**CCNYL1, CYCLIN domain-containing protein in Gallus gallus**

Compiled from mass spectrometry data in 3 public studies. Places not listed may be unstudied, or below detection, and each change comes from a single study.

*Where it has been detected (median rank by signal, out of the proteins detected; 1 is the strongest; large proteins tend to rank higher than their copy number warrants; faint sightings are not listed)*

• chondrogenic micromass culture — rank 2800 of 5900 (1 study)
• midbrain — rank 3400 of 5800 (1 study)

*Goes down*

• chondrogenic micromass cultures from chicken embryonic limb bud chondroprogenitor cells | day 6 vs day 1 of chondrogenic culture | 1.7x (n=3)

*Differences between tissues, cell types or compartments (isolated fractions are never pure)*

• Gallus gallus embryo cells | migrasomes (collagen) vs cell body | 2.4x higher (n=3)